**Equus caballus Phosphoinositide phospholipase C (PLCD1)**

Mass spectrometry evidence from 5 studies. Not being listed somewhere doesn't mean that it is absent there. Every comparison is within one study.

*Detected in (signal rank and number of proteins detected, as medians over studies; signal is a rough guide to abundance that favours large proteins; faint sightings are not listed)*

  articular cartilage	no. 360 of 3000 (1 study)
  superficial digital flexor tendon	no. 950 of 4600 (1 study)
  deep digital flexor tendon	no. 880 of 3900 (1 study)
  common digital extensor tendon	no. 980 of 3800 (1 study)
  right atrium	no. 1900 of 3900 (2 studies, 1800 to 1900)
  left atrium	no. 1900 of 3100 (3 studies, 1200 to 1900)
  right ventricle	no. 2500 of 4600 (1 study)
  left ventricle	no. 2900 of 4500 (1 study)